LOC100283778, Glycine-rich RNA-binding protein 2, Zea mays [B6SIF0]

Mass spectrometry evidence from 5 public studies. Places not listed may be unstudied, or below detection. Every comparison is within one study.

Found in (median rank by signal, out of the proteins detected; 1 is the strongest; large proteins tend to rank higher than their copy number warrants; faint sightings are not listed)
* leaf  rank 450 of 1500 (1 study)
* leaf (Zea mays with Bipolaris maydis)  rank 460 of 680 (1 study)
* root  rank 720 of 1600 (2 studies, 43 to 1400)

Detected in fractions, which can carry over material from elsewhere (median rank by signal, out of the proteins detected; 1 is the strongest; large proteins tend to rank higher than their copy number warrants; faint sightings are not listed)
* leaf, depleted of abundant proteins  rank 440 of 2100 (1 study)

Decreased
* drought (10 days) vs well-watered, in inbred B73 — RuBisCO-depleted leaf extracts of maize inbred B73 — 2× (n=3)